Rattus norvegicus Cyp2d1 Cytochrome P450 2D1 [P10633]

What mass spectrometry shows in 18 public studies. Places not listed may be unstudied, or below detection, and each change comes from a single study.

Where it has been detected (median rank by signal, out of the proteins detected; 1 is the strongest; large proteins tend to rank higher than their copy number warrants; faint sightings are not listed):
• primary hepatocytes [no. 200 of 2200 (1 study)]
• liver [no. 310 of 3300 (13 studies, middle half 140 to 400)]
• kidney [no. 1500 of 5100 (5 studies, 910 to 3200)]
• kidney tubules [no. 1900 of 5900 (1 study)]
• glomerulus [no. 2200 of 6200 (1 study)]

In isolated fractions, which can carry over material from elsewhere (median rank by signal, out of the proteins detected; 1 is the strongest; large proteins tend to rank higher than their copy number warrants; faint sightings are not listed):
• liver, microsomes [no. 100 of 5400 (1 study)]

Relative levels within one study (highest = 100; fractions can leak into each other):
• liver 100, kidney 8
• kidney 100

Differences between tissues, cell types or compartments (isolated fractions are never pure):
• brain vs liver — Rattus norvegicus — quantified only in liver (n=3)
• kidney vs lung — Rattus norvegicus — 5.1× higher (n=8, technical repeats)
• kidney vs liver — Rattus norvegicus — 8× lower (n=3)
• liver vs brain — Rattus norvegicus — quantified only in liver (n=8, technical repeats)
• testis vs kidney — Rattus norvegicus — quantified only in kidney (n=4)
• testis vs liver — Rattus norvegicus — quantified only in liver (n=3)